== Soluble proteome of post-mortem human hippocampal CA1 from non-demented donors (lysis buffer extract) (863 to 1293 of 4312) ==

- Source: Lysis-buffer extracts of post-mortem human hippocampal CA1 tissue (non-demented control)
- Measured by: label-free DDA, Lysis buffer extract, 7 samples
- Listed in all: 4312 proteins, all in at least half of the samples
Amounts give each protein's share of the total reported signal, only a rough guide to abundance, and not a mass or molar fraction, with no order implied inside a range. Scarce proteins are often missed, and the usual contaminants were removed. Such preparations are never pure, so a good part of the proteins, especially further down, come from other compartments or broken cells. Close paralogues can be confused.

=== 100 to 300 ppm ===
gene,name,annotated in
ACAA2,"3-ketoacyl-CoA thiolase, mitochondrial",mitochondrion
ACTR2,Actin-related protein 2,cytoplasm and cytoskeleton
AGT,Angiotensinogen,secreted
ANXA1,Annexin A1,nucleus and cytoplasm
AP2B1,AP-2 complex subunit beta,cell membrane and membrane
AP3B2,AP-3 complex subunit beta-2,cytoplasmic vesicle and clathrin-coated vesicle membrane
ARL6IP5,PRA1 family protein 3,endoplasmic reticulum and cell membrane
ARPC4,Actin-related protein 2/3 complex subunit 4,cytoplasm and cytoskeleton
ARPP19,cAMP-regulated phosphoprotein 19,cytoplasm
ATP1A2,Sodium/potassium-transporting ATPase subunit alpha-2,membrane and cell membrane
ATP1B1,Sodium/potassium-transporting ATPase subunit beta-1,cell membrane and apical cell membrane
ATP5F1C,"ATP synthase F(1) complex subunit gamma, mitochondrial",mitochondrion
ATP5PF,"ATP synthase peripheral stalk subunit F6, mitochondrial",mitochondrion
BCAT1,"Branched-chain-amino-acid aminotransferase, cytosolic",cytoplasm
BTBD8,BTB/POZ domain-containing protein 8,cell projection and axon
CAMK2A,Calcium/calmodulin-dependent protein kinase type II subunit alpha,synapse and postsynaptic density
CAPRIN1,Caprin-1,cytoplasm and cytoplasmic ribonucleoprotein granule
CAPZA1,F-actin-capping protein subunit alpha-1,cytoplasm and cytoskeleton
CAPZA2,F-actin-capping protein subunit alpha-2,
CCT5,T-complex protein 1 subunit epsilon,cytoplasm and cytoskeleton
CDH13,Cadherin-13,cell membrane and cytoplasm
CETN2,Centrin-2,cytoplasm and cytoskeleton
CHCHD3,MICOS complex subunit MIC19,mitochondrion and cytoplasm
CHMP2B,Charged multivesicular body protein 2b,cytoplasm and cytosol
CKM,Creatine kinase M-type,cytoplasm
CNRIP1,CB1 cannabinoid receptor-interacting protein 1,
COX17,Cytochrome c oxidase copper chaperone,mitochondrion and cytoplasm
COX4I1,"Cytochrome c oxidase subunit 4 isoform 1, mitochondrial",mitochondrion
CRABP1,Cellular retinoic acid-binding protein 1,cytoplasm
CRIP2,Cysteine-rich protein 2,
CRK,Adapter molecule crk,cytoplasm and cell membrane
CRKL,Crk-like protein,
CRYBB1,Beta-crystallin B1,
CST3,Cystatin-C,secreted
CTNND2,Catenin delta-2,nucleus and cell junction
CUTA,Protein CutA,
DDX5,Probable ATP-dependent RNA helicase DDX5,nucleus and nucleolus
DECR1,"2,4-dienoyl-CoA reductase [(3E)-enoyl-CoA-producing], mitochondrial",mitochondrion
DENR,Density-regulated protein,cytoplasm
DLAT,"Dihydrolipoyllysine-residue acetyltransferase component of pyruvate dehydrogenase complex, mitochondrial",mitochondrion
DLG3,Disks large homolog 3,
DNAJC6,Auxilin,cytoplasmic vesicle and clathrin-coated vesicle
ERGIC1,Endoplasmic reticulum-Golgi intermediate compartment protein 1,endoplasmic reticulum and Golgi
ERMP1,Endoplasmic reticulum metallopeptidase 1,endoplasmic reticulum
ESD,S-formylglutathione hydrolase,cytoplasm and cytoplasmic vesicle
FLNB,Filamin-B,cytoplasm and cell cortex
FN3KRP,Ketosamine-3-kinase,
FTL,Ferritin light chain,cytoplasmic vesicle and autophagosome
FUS,RNA-binding protein FUS,nucleus
GBE1,"1,4-alpha-glucan-branching enzyme",
GDAP1,Ganglioside-induced differentiation-associated protein 1,mitochondrion and cytoplasm
GJA1,Gap junction alpha-1 protein,cell membrane and cell junction
GNAI2,Guanine nucleotide-binding protein G(i) subunit alpha-2,cytoplasm and cytoskeleton
GNB5,Guanine nucleotide-binding protein subunit beta-5,membrane
GNG3,Guanine nucleotide-binding protein G(I)/G(S)/G(O) subunit gamma-3,cell membrane
GON7,EKC/KEOPS complex subunit GON7,nucleus
GPD1L,Glycerol-3-phosphate dehydrogenase 1-like protein,cytoplasm
GPR158,Metabotropic glycine receptor,cell membrane and postsynaptic cell membrane
GSTM2,Glutathione S-transferase Mu 2,cytoplasm
HIBADH,"3-hydroxyisobutyrate dehydrogenase, mitochondrial",mitochondrion
HMGB2,High mobility group protein B2,nucleus and chromosome
HNMT,Histamine N-methyltransferase,cytoplasm
HPX,Hemopexin,secreted
ICAM5,Intercellular adhesion molecule 5,membrane
IDE,Insulin-degrading enzyme,cytoplasm and cytosol
IDH3G,"Isocitrate dehydrogenase [NAD] subunit gamma, mitochondrial",mitochondrion
ILF3,Interleukin enhancer-binding factor 3,nucleus and nucleolus
IMPG1,Interphotoreceptor matrix proteoglycan 1,cell projection and cilium
ITCH,E3 ubiquitin-protein ligase Itchy homolog,cell membrane and cytoplasm
JPT2,Jupiter microtubule associated homolog 2,cytoplasm and nucleus
LETM1,Mitochondrial proton/calcium exchanger protein,mitochondrion
LGALS3BP,Galectin-3-binding protein,secreted and extracellular space
LIMCH1,LIM and calponin homology domains-containing protein 1,cytoplasm and cytoskeleton
LMO7,LIM domain only protein 7,
MACROH2A2,Core histone macro-H2A.2,nucleus and chromosome
MAP7,Ensconsin,cytoplasm and perinuclear region
MAP7D1,MAP7 domain-containing protein 1,cytoplasm and cytoskeleton
MATR3,Matrin-3,nucleus
MCRIP1,Mapk-regulated corepressor-interacting protein 1,nucleus and cytoplasm
MINK1,Misshapen-like kinase 1,cytoplasm and postsynaptic density
MOGS,Mannosyl-oligosaccharide glucosidase,endoplasmic reticulum
MTSS2,Protein MTSS 2,cytoplasm and cell projection
NAMPT,Nicotinamide phosphoribosyltransferase,nucleus and cytoplasm
NCALD,Neurocalcin-delta,
NCLN,BOS complex subunit NCLN,endoplasmic reticulum
NCOA7,Nuclear receptor coactivator 7,nucleus
NDUFAF4,NADH dehydrogenase [ubiquinone] 1 alpha subcomplex assembly factor 4,mitochondrion and membrane
NECAB2,N-terminal EF-hand calcium-binding protein 2,cytoplasm and cell projection
NIT1,Deaminated glutathione amidase,mitochondrion and cytoplasm
NNT,"NAD(P) transhydrogenase, mitochondrial",mitochondrion
NOL3,Nucleolar protein 3,nucleus and nucleolus
NRXN3,Neurexin-3,presynaptic cell membrane
NSF,Vesicle-fusing ATPase,cytoplasm
NUDT3,Diphosphoinositol polyphosphate phosphohydrolase 1,cytoplasm and nucleus
NUTF2,Nuclear transport factor 2,cytoplasm and cytosol
ORM1,Alpha-1-acid glycoprotein 1,secreted
OS9,Protein OS-9,endoplasmic reticulum
PA2G4,Proliferation-associated protein 2G4,cytoplasm and nucleus
PARP1,Poly [ADP-ribose] polymerase 1,chromosome and nucleus
PBDC1,Protein PBDC1,
PCBD1,Pterin-4-alpha-carbinolamine dehydratase,cytoplasm and nucleus
PCNP,PEST proteolytic signal-containing nuclear protein,nucleus
PCYOX1,Prenylcysteine oxidase 1,lysosome
PDIA4,Protein disulfide-isomerase A4,endoplasmic reticulum and melanosome
PFDN6,Prefoldin subunit 6,
PHGDH,D-3-phosphoglycerate dehydrogenase,
PHPT1,14 kDa phosphohistidine phosphatase,cytoplasm
PIR,Pirin,nucleus and cytoplasm
PLPPR4,Phospholipid phosphatase-related protein type 4,postsynaptic density membrane
PPP2R1A,Serine/threonine-protein phosphatase 2A 65 kDa regulatory subunit A alpha isoform,cytoplasm and nucleus
PPP5C,Serine/threonine-protein phosphatase 5,nucleus and cytoplasm
PREB,Guanine nucleotide-exchange factor SEC12,endoplasmic reticulum and nucleus
PRKAR2A,cAMP-dependent protein kinase type II-alpha regulatory subunit,cytoplasm and cell membrane
PRKCA,Protein kinase C alpha type,cytoplasm and cell membrane
PSMD6,26S proteasome non-ATPase regulatory subunit 6,
PSMD9,26S proteasome non-ATPase regulatory subunit 9,
PTGR1,Prostaglandin reductase 1,cytoplasm
RANBP1,Ran-specific GTPase-activating protein,
RAP1GDS1,Rap1 GTPase-GDP dissociation stimulator 1,cytoplasm and cytosol
RCN1,Reticulocalbin-1,endoplasmic reticulum
RCN2,Reticulocalbin-2,endoplasmic reticulum
REEP6,Receptor expression-enhancing protein 6,endoplasmic reticulum and cytoplasmic vesicle
REPS1,RalBP1-associated Eps domain-containing protein 1,membrane and clathrin-coated pit
RPE65,Retinoid isomerohydrolase,cytoplasm and cell membrane
RPS3,Small ribosomal subunit protein uS3,cytoplasm and nucleus
SCAMP1,Secretory carrier-associated membrane protein 1,Golgi and recycling endosome membrane
SCG5,Neuroendocrine protein 7B2,secreted
SCP2,Sterol carrier protein 2,peroxisome and cytoplasm
SEPTIN11,Septin-11,cytoplasm and cytoskeleton
SF3B1,Splicing factor 3B subunit 1,nucleus
SF3B2,Splicing factor 3B subunit 2,nucleus
SGTA,Small glutamine-rich tetratricopeptide repeat-containing protein alpha,cytoplasm and nucleus
SGTB,Small glutamine-rich tetratricopeptide repeat-containing protein beta,
SLC25A12,"Electrogenic aspartate/glutamate antiporter SLC25A12, mitochondrial",mitochondrion
SPAG9,C-Jun-amino-terminal kinase-interacting protein 4,cytoplasm and perinuclear region
SPARCL1,SPARC-like protein 1,secreted and extracellular space
SQOR,"Sulfide:quinone oxidoreductase, mitochondrial",mitochondrion
STAM,Signal transducing adapter molecule 1,cytoplasm and early endosome membrane
SV2A,Synaptic vesicle glycoprotein 2A,presynapse and cytoplasmic vesicle
SYNCRIP,Heterogeneous nuclear ribonucleoprotein Q,cytoplasm and microsome
SYNGAP1,Ras/Rap GTPase-activating protein SynGAP,
SYT1,Synaptotagmin-1,cytoplasmic vesicle and secretory vesicle membrane
TACC1,Transforming acidic coiled-coil-containing protein 1,cytoplasm and nucleus
TAGLN,Transgelin,cytoplasm
THOP1,Thimet oligopeptidase,cytoplasm
TLN1,Talin-1,cell projection and ruffle membrane
TOLLIP,Toll-interacting protein,cytoplasm and endosome
TOM1,Target of Myb1 membrane trafficking protein,cytoplasm and endosome membrane
TP53BP1,TP53-binding protein 1,nucleus and chromosome
TSC22D3,TSC22 domain family protein 3,cytoplasm and nucleus
TUBB4A,Tubulin beta-4A chain,cytoplasm and cytoskeleton
TXNL1,Thioredoxin-like protein 1,cytoplasm and nucleus
UBA2,SUMO-activating enzyme subunit 2,cytoplasm and nucleus
UBXN1,UBX domain-containing protein 1,cytoplasm
VAT1L,Synaptic vesicle membrane protein VAT-1 homolog-like,
WASL,Actin nucleation-promoting factor WASL,cytoplasm and cytoskeleton
WIPF2,WAS/WASL-interacting protein family member 2,cytoplasm and cytoskeleton

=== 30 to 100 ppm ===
gene name,protein,annotated in
AAMDC,Mth938 domain-containing protein,cytoplasm
ABHD10,"Palmitoyl-protein thioesterase ABHD10, mitochondrial",mitochondrion
ACAD8,"Isobutyryl-CoA dehydrogenase, mitochondrial",mitochondrion
ACADS,"Short-chain specific acyl-CoA dehydrogenase, mitochondrial",mitochondrion
ACLY,ATP-citrate synthase,cytoplasm and cytosol
ACOT13,Acyl-coenzyme A thioesterase 13,cytoplasm and cytosol
ADO,2-aminoethanethiol dioxygenase,
AIF1,Allograft inflammatory factor 1,cytoplasm and cytoskeleton
AIFM1,"Apoptosis-inducing factor 1, mitochondrial",mitochondrion and cytoplasm
AK3,"GTP:AMP phosphotransferase AK3, mitochondrial",mitochondrion
AKR7A2,Aflatoxin B1 aldehyde reductase member 2,mitochondrion and Golgi
ALDH3A2,Aldehyde dehydrogenase family 3 member A2,microsome membrane and endoplasmic reticulum
AMPD2,AMP deaminase 2,
ANXA2,Annexin A2,secreted and extracellular space
AP2A2,AP-2 complex subunit alpha-2,cell membrane and membrane
APLP1,Amyloid beta precursor like protein 1,cell membrane and cytoplasm
APOA4,Apolipoprotein A-IV,secreted
APOC3,Apolipoprotein C-III,secreted
ARL3,ADP-ribosylation factor-like protein 3,Golgi and cytoplasm
ARPC5,Actin-related protein 2/3 complex subunit 5,cytoplasm and cytoskeleton
ARPC5L,Actin-related protein 2/3 complex subunit 5-like protein,cytoplasm and cytoskeleton
ARSA,Arylsulfatase A,endoplasmic reticulum and lysosome
ARVCF,Splicing regulator ARVCF,cell junction and adherens junction
ATIC,Bifunctional purine biosynthesis protein ATIC,cytoplasm and cytosol
ATP2B4,Plasma membrane calcium-transporting ATPase 4,cell membrane and cell projection
ATP2C1,Calcium-transporting ATPase type 2C member 1,Golgi
ATP6V1H,V-type proton ATPase subunit H,cytoplasmic vesicle and clathrin-coated vesicle membrane
BAIAP2,BAR/IMD domain-containing adapter protein 2,cytoplasm and membrane
BCAP31,B-cell receptor-associated protein 31,endoplasmic reticulum
BDH2,Dehydrogenase/reductase SDR family member 6,cytoplasm
BFSP1,Filensin,cell membrane and cytoplasm
BFSP2,Phakinin,cell membrane and cytoplasm
BLVRB,Flavin reductase (NADPH),cytoplasm
BOLA2,BolA-like protein 2,cytoplasm and nucleus
BPGM,Bisphosphoglycerate mutase,
BSG,Basigin,melanosome and cell membrane
CAMK4,Calcium/calmodulin-dependent protein kinase type IV,cytoplasm and nucleus
CAMSAP2,Calmodulin-regulated spectrin-associated protein 2,cytoplasm and cytoskeleton
CAPN1,Calpain-1 catalytic subunit,cytoplasm and cell membrane
CAPNS1,Calpain small subunit 1,cytoplasm and cell membrane
CARHSP1,Calcium-regulated heat-stable protein 1,cytoplasm and p-body
CARMIL1,F-actin-uncapping protein LRRC16A,cytoplasm and cytoskeleton
CBX1,Chromobox protein homolog 1,nucleus
CCDC124,Coiled-coil domain-containing protein 124,cytoplasm and cytoskeleton
CCDC6,Coiled-coil domain-containing protein 6,cytoplasm and cytoskeleton
CCDC90B,"Coiled-coil domain-containing protein 90B, mitochondrial",mitochondrion
CD109,CD109 antigen,cell membrane
CD55,Complement decay-accelerating factor,cell membrane and secreted
CDH2,Cadherin-2,cell membrane and sarcolemma
CDKN2AIP,CDKN2A-interacting protein,nucleus and nucleoplasm
CHMP4A,Charged multivesicular body protein 4a,cytoplasmic vesicle membrane and late endosome membrane
CLASP2,CLIP-associating protein 2,cytoplasm and cytoskeleton
CLINT1,Clathrin interactor 1,cytoplasm and perinuclear region
CLPTM1,Putative lipid scramblase CLPTM1,membrane
CLUL1,Clusterin-like protein 1,secreted
CNBP,CCHC-type zinc finger nucleic acid binding protein,nucleus and cytoplasm
CNGA1,Cyclic nucleotide-gated channel alpha-1,cell membrane
CNTFR,Ciliary neurotrophic factor receptor subunit alpha,cell membrane
CNTNAP1,Contactin-associated protein 1,membrane and cell junction
COPS4,COP9 signalosome complex subunit 4,cytoplasm and nucleus
CORO1A,Coronin-1A,cytoplasm and cytoskeleton
CORO1B,Coronin-1B,cytoplasm and cytoskeleton
CORO1C,Coronin-1C,cell membrane and cell projection
CRYGS,Gamma-crystallin S,
CTSH,Pro-cathepsin H,lysosome
CUL3,Cullin-3,nucleus and Golgi
CYB5R1,NADH-cytochrome b5 reductase 1,membrane
CYB5R2,NADH-cytochrome b5 reductase 2,
CYB5R3,NADH-cytochrome b5 reductase 3,endoplasmic reticulum and mitochondrion
CZIB,CXXC motif containing zinc binding protein,
DARS1,"Aspartate--tRNA ligase, cytoplasmic",cytoplasm and cytosol
DDAH2,Putative hydrolase DDAH2,cytoplasm and mitochondrion
DDX39B,Spliceosome RNA helicase DDX39B,nucleus and cytoplasm
DES,Desmin,cytoplasm and myofibril
DLG1,Disks large homolog 1,cell membrane and basolateral cell membrane
DLG4,Disks large homolog 4,cell membrane and postsynaptic density
DMD,Dystrophin,cell membrane and sarcolemma
DNAJC5,DnaJ homolog subfamily C member 5,cytoplasm and cytosol
DNM1L,Dynamin-1-like protein,cytoplasm and cytosol
DNPEP,Aspartyl aminopeptidase,cytoplasm
DPP3,Dipeptidyl peptidase 3,cytoplasm and cytosol
DPP6,A-type potassium channel modulatory protein DPP6,cell membrane
DUSP3,Dual specificity protein phosphatase 3,nucleus and cytoplasm
DYNC1I2,Cytoplasmic dynein 1 intermediate chain 2,cytoplasm and cytoskeleton
DYNC1LI1,Cytoplasmic dynein 1 light intermediate chain 1,cytoplasm and chromosome
DYNLL1,"Dynein light chain 1, cytoplasmic",cytoplasm and cytoskeleton
DYNLRB1,Dynein light chain roadblock-type 1,cytoplasm and cytoskeleton
EEF1D,Elongation factor 1-delta,nucleus
EEF1G,Elongation factor 1-gamma,
ELOB,Elongin-B,nucleus
EPHX1,Epoxide hydrolase 1,microsome membrane and endoplasmic reticulum
EPRS1,Bifunctional glutamate/proline--tRNA ligase,cytoplasm and cytosol
ERAP1,Endoplasmic reticulum aminopeptidase 1,endoplasmic reticulum
ERH,Enhancer of rudimentary homolog,nucleus
ERP44,Endoplasmic reticulum resident protein 44,endoplasmic reticulum
FAM107B,Protein FAM107B,
FAM136A,Protein FAM136A,
FAM169A,Soluble lamin-associated protein of 75 kDa,nucleus
FBN1,Fibrillin-1,secreted and extracellular space
FCGBP,IgGFc-binding protein,secreted
FGF1,Fibroblast growth factor 1,secreted and cytoplasm
FLOT1,Flotillin-1,cell membrane and endosome
FLOT2,Flotillin-2,cell membrane and membrane
FMN2,Formin-2,cytoplasm and cytoskeleton
FN3K,Fructosamine-3-kinase,
GCSH,"Glycine cleavage system H protein, mitochondrial",mitochondrion
GNAT1,Guanine nucleotide-binding protein G(t) subunit alpha-1,cell projection and cilium
GNG7,Guanine nucleotide-binding protein G(I)/G(S)/G(O) subunit gamma-7,cell membrane
GNS,N-acetylglucosamine-6-sulfatase,lysosome
GPD2,"Glycerol-3-phosphate dehydrogenase, mitochondrial",mitochondrion
GSTM3,Glutathione S-transferase Mu 3,cytoplasm
GUCA1A,Guanylyl cyclase-activating protein 1,membrane and photoreceptor inner segment
H1-2,Histone H1.2,nucleus and chromosome
HADH,"Hydroxyacyl-coenzyme A dehydrogenase, mitochondrial",mitochondrion
HADHA,"Trifunctional enzyme subunit alpha, mitochondrial",mitochondrion
HEBP2,Heme-binding protein 2,cytoplasm and mitochondrion
HMGCS2,"Hydroxymethylglutaryl-CoA synthase, mitochondrial",mitochondrion
HNRNPA3,Heterogeneous nuclear ribonucleoprotein A3,nucleus
HNRNPAB,Heterogeneous nuclear ribonucleoprotein A/B,nucleus and cytoplasm
HNRNPLL,Heterogeneous nuclear ribonucleoprotein L-like,
HNRNPR,Heterogeneous nuclear ribonucleoprotein R,nucleus and microsome
HPCAL1,Hippocalcin-like protein 1,membrane
HPCAL4,Hippocalcin-like protein 4,
HSD17B4,Peroxisomal multifunctional enzyme type 2,peroxisome
HYOU1,Hypoxia up-regulated protein 1,endoplasmic reticulum
IARS2,"Isoleucine--tRNA ligase, mitochondrial",mitochondrion
IDH1,Isocitrate dehydrogenase [NADP] cytoplasmic,cytoplasm and cytosol
IDH3B,"Isocitrate dehydrogenase [NAD] subunit beta, mitochondrial",mitochondrion
ILVBL,2-hydroxyacyl-CoA lyase 2,endoplasmic reticulum
IMPG2,Interphotoreceptor matrix proteoglycan 2,photoreceptor outer segment membrane and photoreceptor inner segment membrane
ISCA2,"Iron-sulfur cluster assembly 2 homolog, mitochondrial",mitochondrion
ITGB2,Integrin beta-2,cell membrane and membrane raft
ITSN1,Intersectin-1,endomembrane system and synapse
IVD,"Isovaleryl-CoA dehydrogenase, mitochondrial",mitochondrion
JAM3,Junctional adhesion molecule C,cell membrane and cell junction
KLC1,Kinesin light chain 1,cell projection and growth cone
LAMTOR5,Ragulator complex protein LAMTOR5,lysosome and cytoplasm
LANCL1,Glutathione S-transferase LANCL1,cytoplasm and cell membrane
LGALS3,Galectin-3,cytoplasm and nucleus
LMAN1,Protein ERGIC-53,endoplasmic reticulum and Golgi
MACF1,"Microtubule-actin cross-linking factor 1, isoforms 1/2/3/4/5",cytoplasm and cytoskeleton
MECP2,Methyl-CpG-binding protein 2,nucleus
MT1E,Metallothionein-1E,
MYL6,Myosin light polypeptide 6,
NAP1L4,Nucleosome assembly protein 1-like 4,nucleus and cytoplasm
NAP1L5,Nucleosome assembly protein 1-like 5,nucleus
NAPG,Gamma-soluble NSF attachment protein,membrane and Golgi
NASP,Nuclear autoantigenic sperm protein,cytoplasm and nucleus
NCS1,Neuronal calcium sensor 1,Golgi and postsynaptic density
NDUFS1,"NADH-ubiquinone oxidoreductase 75 kDa subunit, mitochondrial",mitochondrion
NDUFS6,"NADH dehydrogenase [ubiquinone] iron-sulfur protein 6, mitochondrial",mitochondrion
NDUFV2,"NADH dehydrogenase [ubiquinone] flavoprotein 2, mitochondrial",mitochondrion
NECAP1,Adaptin ear-binding coat-associated protein 1,cytoplasmic vesicle and clathrin-coated vesicle membrane
NEGR1,Neuronal growth regulator 1,cell membrane
NIPSNAP1,Protein NipSnap homolog 1,mitochondrion
NIT2,Omega-amidase NIT2,cytoplasm
NME2,Nucleoside diphosphate kinase B,cytoplasm and cell projection
NPTXR,Neuronal pentraxin receptor,membrane
NQO2,Ribosyldihydronicotinamide dehydrogenase [quinone],cytoplasm
NUMBL,Numb-like protein,cytoplasm
NUP210,Nuclear pore membrane glycoprotein 210,nucleus and nuclear pore complex
OPTN,Optineurin,cytoplasm and perinuclear region
ORM2,Alpha-1-acid glycoprotein 2,secreted
PABPC1,Polyadenylate-binding protein 1,cytoplasm and stress granule
PAK1,Serine/threonine-protein kinase PAK 1,cytoplasm and cell junction
PAXX,Protein PAXX,nucleus and chromosome
PCCA,"Propionyl-CoA carboxylase alpha chain, mitochondrial",mitochondrion
PCCB,"Propionyl-CoA carboxylase beta chain, mitochondrial",mitochondrion
PCDH1,Protocadherin-1,cell junction and cell membrane
PDHB,"Pyruvate dehydrogenase E1 component subunit beta, mitochondrial",mitochondrion
PDHX,"Pyruvate dehydrogenase protein X component, mitochondrial",mitochondrion
PDLIM1,PDZ and LIM domain protein 1,cytoplasm and cytoskeleton
PEPD,Xaa-Pro dipeptidase,
PGAM5,"Serine/threonine-protein phosphatase PGAM5, mitochondrial",mitochondrion
PGLS,6-phosphogluconolactonase,cytoplasm
PHF24,PHD finger protein 24,
PHYHIPL,Phytanoyl-CoA hydroxylase-interacting protein-like,
PKIA,cAMP-dependent protein kinase inhibitor alpha,
PLCB1,"1-phosphatidylinositol 4,5-bisphosphate phosphodiesterase beta-1",nucleus and cytoplasm
PLG,Plasminogen,secreted
POLR2E,"DNA-directed RNA polymerases I, II, and III subunit RPABC1",nucleus and nucleolus
PPA1,Inorganic pyrophosphatase,cytoplasm
PPIF,"Peptidyl-prolyl cis-trans isomerase F, mitochondrial",mitochondrion
PPIL1,Peptidyl-prolyl cis-trans isomerase-like 1,nucleus
PPP1R12B,Protein phosphatase 1 regulatory subunit 12B,cytoplasm and cytoskeleton
PPP1R12C,Protein phosphatase 1 regulatory subunit 12C,cytoplasm and cytoskeleton
PPP1R1A,Protein phosphatase 1 regulatory subunit 1A,
PPP1R9A,Neurabin-1,cytoplasm and cytoskeleton
PPP2R2A,Serine/threonine-protein phosphatase 2A 55 kDa regulatory subunit B alpha isoform,
PRMT1,Protein arginine N-methyltransferase 1,nucleus and nucleoplasm
PRNP,Major prion protein,cell membrane and Golgi
PRPS1,Ribose-phosphate pyrophosphokinase 1,
PRPSAP2,Phosphoribosyl pyrophosphate synthase-associated protein 2,
PRRC2A,Protein PRRC2A,cytoplasm and nucleus
PRRT1,Proline-rich transmembrane protein 1,cell membrane and synapse
PSD3,PH and SEC7 domain-containing protein 3,cell membrane and cell projection
PSIP1,PC4 and SFRS1-interacting protein,nucleus
PSMB8,Proteasome subunit beta type-8,cytoplasm and nucleus
PSMC2,26S proteasome regulatory subunit 7,cytoplasm
PSMC5,26S proteasome regulatory subunit 8,cytoplasm and nucleus
PSMD1,26S proteasome non-ATPase regulatory subunit 1,
PSMD12,26S proteasome non-ATPase regulatory subunit 12,
PTGR2,Prostaglandin reductase 2,cytoplasm
PTPRN,Receptor-type tyrosine-protein phosphatase-like N,membrane and cytoplasmic vesicle
PURB,Transcriptional regulator protein Pur-beta,nucleus
PVALB,Parvalbumin alpha,
PYM1,Partner of Y14 and mago,cytoplasm and nucleus
RAB1A,Ras-related protein Rab-1A,Golgi and endoplasmic reticulum
RAB35,Ras-related protein Rab-35,cell membrane and membrane
RABL6,Rab-like protein 6,cytoplasm and nucleus
RALY,RNA-binding protein Raly,nucleus
RBM14,RNA-binding protein 14,nucleus and nucleolus
RDH11,Retinol dehydrogenase 11,endoplasmic reticulum
RDH14,Retinol dehydrogenase 14,
RO60,RNA-binding protein RO60,cytoplasm
RPH3A,Rabphilin-3A,cytoplasmic vesicle and secretory vesicle
RPL15,Large ribosomal subunit protein eL15,cytoplasm
RPS12,Small ribosomal subunit protein eS12,cytoplasm and nucleus
RTCB,RNA-splicing ligase RtcB homolog,nucleus and cytoplasm
S100A4,Protein S100-A4,secreted and nucleus
SCAMP5,Secretory carrier-associated membrane protein 5,cell membrane and Golgi
SEC62,Translocation protein SEC62,endoplasmic reticulum
SEMA7A,Semaphorin-7A,cell membrane
SEPTIN5,Septin-5,cytoplasm and cytoskeleton
SERPINB9,Serpin B9,cytoplasm
SERPING1,Plasma protease C1 inhibitor,secreted
SFXN3,Sideroflexin-3,mitochondrion
SH3KBP1,SH3 domain-containing kinase-binding protein 1,cytoplasm and cytoskeleton
SHANK3,SH3 and multiple ankyrin repeat domains protein 3,cytoplasm and postsynaptic density
SHMT1,"Serine hydroxymethyltransferase, cytosolic",cytoplasm
SKIC8,Superkiller complex protein 8,nucleus and cytoplasm
SLC12A2,Solute carrier family 12 member 2,basolateral cell membrane
SLC1A3,Excitatory amino acid transporter 1,cell membrane
SLC7A8,Large neutral amino acids transporter small subunit 2,cell membrane and basolateral cell membrane
SLC9A1,Sodium/hydrogen exchanger 1,cell membrane and basolateral cell membrane
SMARCC2,SWI/SNF complex subunit SMARCC2,nucleus
SNRNP200,U5 small nuclear ribonucleoprotein 200 kDa helicase,nucleus
SNX27,Sorting nexin-27,early endosome membrane and cytoplasm
SORBS2,Sorbin and SH3 domain-containing protein 2,cytoplasm and perinuclear region
SRCIN1,SRC kinase signaling inhibitor 1,cytoplasm and cytoskeleton
STAU1,Double-stranded RNA-binding protein Staufen homolog 1,cytoplasm and rough endoplasmic reticulum
STX3,Syntaxin-3,apical cell membrane and nucleus
SUMF2,Inactive C-alpha-formylglycine-generating enzyme 2,endoplasmic reticulum
SUMO3,Small ubiquitin-related modifier 3,cytoplasm and nucleus
SVIP,Small VCP/p97-interacting protein,membrane and smooth endoplasmic reticulum membrane
SYAP1,Synapse-associated protein 1,cytoplasm and perinuclear region
SYNE1,Nesprin-1,nucleus and cytoplasm
SYP,Synaptophysin,cytoplasmic vesicle and secretory vesicle
TCEAL3,Transcription elongation factor A protein-like 3,nucleus
TCEAL5,Transcription elongation factor A protein-like 5,nucleus
TCP1,T-complex protein 1 subunit alpha,cytoplasm and cytosol
TMSB10,Thymosin beta-10,cytoplasm and cytoskeleton
TMX3,Protein disulfide-isomerase TMX3,endoplasmic reticulum
TPT1,Translationally-controlled tumor protein,cytoplasm
TRIM26,Tripartite motif-containing protein 26,cytoplasm and nucleus
TTR,Transthyretin,secreted and cytoplasm
TUBB2A,Tubulin beta-2A chain,cytoplasm and cytoskeleton
TUBB3,Tubulin beta-3 chain,cytoplasm and cytoskeleton
TXNDC17,Thioredoxin domain-containing protein 17,cytoplasm
U2AF2,Splicing factor U2AF 65 kDa subunit,nucleus
UBAP2L,Ubiquitin-associated protein 2-like,nucleus and chromosome
UBE2K,Ubiquitin-conjugating enzyme E2 K,cytoplasm
UBE2N,Ubiquitin-conjugating enzyme E2 N,nucleus and cytoplasm
UBL4A,Ubiquitin-like protein 4A,cytoplasm and cytosol
UGP2,UTP--glucose-1-phosphate uridylyltransferase,cytoplasm
UQCRH,"Cytochrome b-c1 complex subunit 6, mitochondrial",mitochondrion
USP11,Ubiquitin carboxyl-terminal hydrolase 11,nucleus and cytoplasm
USP14,Ubiquitin carboxyl-terminal hydrolase 14,cytoplasm and cell membrane
VPS4A,Vacuolar protein sorting-associated protein 4A,late endosome membrane and midbody
VTI1B,Vesicle transport through interaction with t-SNAREs homolog 1B,early endosome membrane and late endosome membrane
WBP2,WW domain-binding protein 2,cytoplasm and nucleus
XPO7,Exportin-7,cytoplasm and nucleus
ZC2HC1A,Zinc finger C2HC domain-containing protein 1A,
ZNF207,BUB3-interacting and GLEBS motif-containing protein ZNF207,nucleus and chromosome